# Tb927.8.5300, hypothetical protein, conserved in Trypanosoma brucei

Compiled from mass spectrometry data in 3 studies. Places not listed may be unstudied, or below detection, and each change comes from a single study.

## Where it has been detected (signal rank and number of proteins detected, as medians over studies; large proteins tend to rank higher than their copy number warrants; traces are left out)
- cultured cells: #1900 of 3700 (1 study)
- bloodstream form: #2400 of 3900 (1 study)

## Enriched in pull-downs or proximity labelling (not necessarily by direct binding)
- TbVPS23 pull-down vs untagged control pull-down [anti-GFP pull-downs from cryomilled Trypanosoma brucei cells]: 11x (n=2)